Title: B2R5J1, cDNA, FLJ92494, highly similar to Homo sapiens GABA(A) receptor-associated protein (GABARAP), mRNA in Homo sapiens

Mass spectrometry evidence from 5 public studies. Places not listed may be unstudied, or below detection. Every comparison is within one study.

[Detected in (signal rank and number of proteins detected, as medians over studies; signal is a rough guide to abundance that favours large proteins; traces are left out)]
- coronary artery smooth muscle cells — rank 1500 of 4000 (1 study)
- T2 cells — rank 2300 of 4700 (1 study)
- prostate tumor orthograft (Homo sapiens with Mus musculus) — rank 1800 of 2700 (1 study)
- gingival fibroblasts (Homo sapiens with Human alphaherpesvirus 1) — rank 2500 of 5200 (1 study)

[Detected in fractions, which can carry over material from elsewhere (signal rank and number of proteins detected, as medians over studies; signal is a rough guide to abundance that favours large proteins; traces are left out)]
- neuroblastoma tumoroids, culture medium — rank 250 of 1200 (1 study)